**ZMO2026 (Uncharacterized protein), Zymomonas mobilis**

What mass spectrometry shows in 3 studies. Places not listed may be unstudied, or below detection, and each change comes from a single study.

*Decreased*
- oxygen exposure for 120 min vs anaerobic time zero [Zymomonas mobilis ZM4 cultures in minimal glucose medium]: 2× (n=3)
- aerobic vs anaerobic growth, rich medium, stationary phase [Zymomonas mobilis ZM4 cells grown in rich medium with glucose]: quantified only in RMG anaerobic stationary (n=3)
- 50% hydrolysate vs minimal medium [Zymomonas mobilis ZM4 cultures grown anaerobically]: 1.5× (n=3)